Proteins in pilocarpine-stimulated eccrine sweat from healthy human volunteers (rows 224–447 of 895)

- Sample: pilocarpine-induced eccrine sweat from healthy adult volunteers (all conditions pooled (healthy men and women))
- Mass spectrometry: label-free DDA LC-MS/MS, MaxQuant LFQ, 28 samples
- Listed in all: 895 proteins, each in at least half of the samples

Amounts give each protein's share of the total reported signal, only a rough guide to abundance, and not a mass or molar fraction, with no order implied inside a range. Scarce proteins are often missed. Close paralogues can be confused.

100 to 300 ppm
ABHD14B (Putative protein-lysine deacylase ABHD14B); ACTN4 (Alpha-actinin-4); ADAM9 (Disintegrin and metalloproteinase domain-containing protein 9); AHCY (Adenosylhomocysteinase); AKR1A1 (Aldo-keto reductase family 1 member A1); ALDOC (Fructose-bisphosphate aldolase C); ANXA1 (Annexin A1); ANXA3 (Annexin A3); APOD (Apolipoprotein D); AQP5 (Aquaporin-5); ASAH1 (Acid ceramidase); ASPRV1 (Retroviral-like aspartic protease 1); ATP6AP1 (V-type proton ATPase subunit S1); ATP6AP2 (Renin receptor); CA2 (Carbonic anhydrase 2); CALR (Calreticulin).
CAPNS1 (Calpain small subunit 1); CBR1 (Carbonyl reductase [NADPH] 1); CD14 (Monocyte differentiation antigen CD14); CFL1 (Cofilin-1); ECM1 (Extracellular matrix protein 1); EML4 (Echinoderm microtubule-associated protein-like 4); ENO2 (Gamma-enolase); GAA (Lysosomal alpha-glucosidase); GDI2 (Rab GDP dissociation inhibitor beta); GLA (Alpha-galactosidase A); GSR (Glutathione reductase, mitochondrial); HEBP2 (Heme-binding protein 2); HEXA (Beta-hexosaminidase subunit alpha); HSD17B4 (Peroxisomal multifunctional enzyme type 2); HSPB1 (Heat shock protein beta-1); HYOU1 (Hypoxia up-regulated protein 1).
IFI30 (Gamma-interferon-inducible lysosomal thiol reductase); IGHA1 (Immunoglobulin heavy constant alpha 1); IGLC3/IGLC2/IGLC6/… (Immunoglobulin lambda constant 3); KLK5 (Kallikrein-5); LAP3 (Cytosol aminopeptidase); LCN1 (Lipocalin-1); LXN (Latexin); LYPLA1 (Acyl-protein thioesterase 1); MYCBP2 (E3 ubiquitin-protein ligase MYCBP2); NAGA (Alpha-N-acetylgalactosaminidase); NAXE (NAD(P)H-hydrate epimerase); NPEPPS (Puromycin-sensitive aminopeptidase); PFN1 (Profilin-1); PGD (6-phosphogluconate dehydrogenase, decarboxylating); PITHD1 (PITH domain-containing protein 1); PLB1 (Phospholipase B1, membrane-associated).
PPIB (Peptidyl-prolyl cis-trans isomerase B); PSMA3 (Proteasome subunit alpha type-3); PSMB2 (Proteasome subunit beta type-2); PSMB6 (Proteasome subunit beta type-6); RNF167 (E3 ubiquitin-protein ligase RNF167); RPTN (Repetin); SCGB2A2 (Mammaglobin-A); SCUBE2 (Signal peptide, CUB and EGF-like domain-containing protein 2); SERPINI1 (Neuroserpin); SGSH (N-sulphoglucosamine sulphohydrolase); SOD3 (Extracellular superoxide dismutase [Cu-Zn]); TF (Serotransferrin); TLN1 (Talin-1); TPM3 (Tropomyosin alpha-3 chain); TUBA4A (Tubulin alpha-4A chain); TUBB4B/TUBB4A (Tubulin beta-4B chain).

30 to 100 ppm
ACP3 (Prostatic acid phosphatase); ACTN1 (Alpha-actinin-1); ADAM15 (Disintegrin and metalloproteinase domain-containing protein 15); ADH5 (Alcohol dehydrogenase class-3); AHNAK (Neuroblast differentiation-associated protein AHNAK); AKR1C1/AKR1C2/AKR1C3 (Aldo-keto reductase family 1 member C1); ANPEP (Aminopeptidase N); ANXA4 (Annexin A4); ANXA6 (Annexin A6); ANXA7 (Annexin A7); APP (Amyloid-beta precursor protein); ARHGDIA (Rho GDP-dissociation inhibitor 1); ATP1A1/ATP1A3 (Sodium/potassium-transporting ATPase subunit alpha-1); ATP6V1A (V-type proton ATPase catalytic subunit A); ATP6V1B1 (V-type proton ATPase subunit B, kidney isoform); B4GALT1 (Beta-1,4-galactosyltransferase 1); BLVRB (Flavin reductase (NADPH)); BTD (Biotinidase); CAMK2D (Calcium/calmodulin-dependent protein kinase type II subunit delta); CAPN2 (Calpain-2 catalytic subunit).
CAPZB (F-actin-capping protein subunit beta); CAST (Calpastatin); CCN3 (CCN family member 3); CCZ1/CCZ1B (Vacuolar fusion protein CCZ1 homolog); CD63 (CD63 antigen); CD9 (CD9 antigen); CEACAM5 (Cell adhesion molecule CEACAM5); CHI3L1 (Chitinase-3-like protein 1); CHI3L2 (Chitinase-3-like protein 2); CKB (Creatine kinase B-type); CLIC1 (Chloride intracellular channel protein 1); CMPK1 (UMP-CMP kinase); CNDP2 (Cytosolic non-specific dipeptidase); COL6A1 (Collagen alpha-1(VI) chain); CRABP2 (Cellular retinoic acid-binding protein 2); CRISP3 (Cysteine-rich secretory protein 3); CST3 (Cystatin-C); CUTA (Protein CutA); CYCS (Cytochrome c); DDAH1 (N(G),N(G)-dimethylarginine dimethylaminohydrolase 1).
DDB1 (DNA damage-binding protein 1); DLD (Dihydrolipoyl dehydrogenase, mitochondrial); DLST (Dihydrolipoyllysine-residue succinyltransferase component of 2-oxoglutarate dehydrogenase complex, mitochondrial); DSC2 (Desmocollin-2); EFEMP1 (EGF-containing fibulin-like extracellular matrix protein 1); EML2 (Echinoderm microtubule-associated protein-like 2); EPHX2 (Bifunctional epoxide hydrolase 2); ERP44 (Endoplasmic reticulum resident protein 44); ESD (S-formylglutathione hydrolase); EZR (Ezrin); FAHD1 (Oxaloacetate tautomerase FAHD1, mitochondrial); FBP1 (Fructose-1,6-bisphosphatase 1); FSCN1 (Fascin); FUCA1 (Tissue alpha-L-fucosidase); GCHFR (GTP cyclohydrolase 1 feedback regulatory protein); GDI1 (Rab GDP dissociation inhibitor alpha); GLB1 (Beta-galactosidase); GLG1 (Golgi apparatus protein 1); GLOD4 (Glyoxalase domain-containing protein 4); GPD1L (Glycerol-3-phosphate dehydrogenase 1-like protein).
GPHN (Gephyrin); GPLD1 (Phosphatidylinositol-glycan-specific phospholipase D); GPRC5C (G-protein coupled receptor family C group 5 member C); GPT (Alanine aminotransferase 1); GSDMA (Gasdermin-A); GSTK1 (Glutathione S-transferase kappa 1); GSTM2 (Glutathione S-transferase Mu 2); GSTO1 (Glutathione S-transferase omega-1); HARS1 (Histidine--tRNA ligase, cytoplasmic); HINT1 (Adenosine 5'-monophosphoramidase HINT1); HPRT1 (Hypoxanthine-guanine phosphoribosyltransferase); IL1A (Interleukin-1 alpha); IL1RN (Interleukin-1 receptor antagonist protein); IMPA1 (Inositol monophosphatase 1); IMPA2 (Inositol monophosphatase 2); JUP (Junction plakoglobin); KLK10 (Kallikrein-10); KPLCE (Protein KPLCE); KPRP (Keratinocyte proline-rich protein); KRT23 (Keratin, type I cytoskeletal 23).
KRT78 (Keratin, type II cytoskeletal 78); KRT80 (Keratin, type II cytoskeletal 80); KRT83/KRT81 (Keratin, type II cuticular Hb3); LACRT (Extracellular glycoprotein lacritin); LCN2 (Neutrophil gelatinase-associated lipocalin); LCP1 (Plastin-2); LGALS7 (Galectin-7); LHPP (Phospholysine phosphohistidine inorganic pyrophosphate phosphatase); LMNA (Prelamin-A/C); LSR (Lipolysis-stimulated lipoprotein receptor); LTF (Lactotransferrin); MAN1A1 (Mannosyl-oligosaccharide 1,2-alpha-mannosidase IA); MAN2A1 (Alpha-mannosidase 2); MANF (Mesencephalic astrocyte-derived neurotrophic factor); MB (Myoglobin); ME1 (NADP-dependent malic enzyme); MEMO1 (Protein MEMO1); MGAT1 (Alpha-1,3-mannosyl-glycoprotein 2-beta-N-acetylglucosaminyltransferase); MIA3 (Transport and Golgi organization protein 1 homolog); MTAP (S-methyl-5'-thioadenosine phosphorylase).
MYL6 (Myosin light polypeptide 6); NCSTN (Nicastrin); NQO2 (Ribosyldihydronicotinamide dehydrogenase [quinone]); PCBD1 (Pterin-4-alpha-carbinolamine dehydratase); PDIA3 (Protein disulfide-isomerase A3); PDXK (Pyridoxal kinase); PGLS (6-phosphogluconolactonase); PGM1 (Phosphoglucomutase-1); PHGDH (D-3-phosphoglycerate dehydrogenase); PIGR (Polymeric immunoglobulin receptor); PLBD1 (Phospholipase B-like 1); PLS3 (Plastin-3); PNP (Purine nucleoside phosphorylase); PODXL (Podocalyxin); PPA1 (Inorganic pyrophosphatase); PRDX5 (Peroxiredoxin-5, mitochondrial); PRKCSH (Glucosidase 2 subunit beta); PSAPL1 (Proactivator polypeptide-like 1); PSMA2 (Proteasome subunit alpha type-2); PSMB4 (Proteasome subunit beta type-4).
PSMB5 (Proteasome subunit beta type-5); PSMB8 (Proteasome subunit beta type-8); PSME1 (Proteasome activator complex subunit 1); PSME2 (Proteasome activator complex subunit 2); PTGR1 (Prostaglandin reductase 1); REXO2 (Oligoribonuclease, mitochondrial); RHOA/RHOC (Transforming protein RhoA); RIDA (2-iminobutanoate/2-iminopropanoate deaminase); RNF13 (E3 ubiquitin-protein ligase RNF13); RNH1 (Ribonuclease inhibitor); RNPEP (Aminopeptidase B); RO60 (RNA-binding protein RO60); RPIA (Ribose-5-phosphate isomerase); RPLP2 (Large ribosomal subunit protein P2); S100P (Protein S100-P); SCGB2A1 (Mammaglobin-B); SCIN (Scinderin); SCLT1 (Sodium channel and clathrin linker 1); SDC4 (Syndecan-4); SDCBP (Syntenin-1).
SLC12A2 (Solute carrier family 12 member 2); SLC38A10 (Solute carrier family 38 member 10); SORT1 (Sortilin); ST13/ST13P5 (Hsc70-interacting protein); TATDN1 (Deoxyribonuclease TATDN1); TKT (Transketolase); TOLLIP (Toll-interacting protein); TPM4 (Tropomyosin alpha-4 chain); TUBB/TUBB2B/TUBB2A (Tubulin beta chain); UBE2V1/UBE2V2 (Ubiquitin-conjugating enzyme E2 variant 1); UQCRH (Cytochrome b-c1 complex subunit 6, mitochondrial); USP15 (Ubiquitin carboxyl-terminal hydrolase 15); USP7 (Ubiquitin carboxyl-terminal hydrolase 7); VAT1 (Synaptic vesicle membrane protein VAT-1 homolog); VCP (Transitional endoplasmic reticulum ATPase); VSIG10L (V-set and immunoglobulin domain-containing protein 10-like); WBP2 (WW domain-binding protein 2); WDR1 (WD repeat-containing protein 1); ZFHX4 (Zinc finger homeobox protein 4); ZG16B (Pancreatic adenocarcinoma up-regulated factor).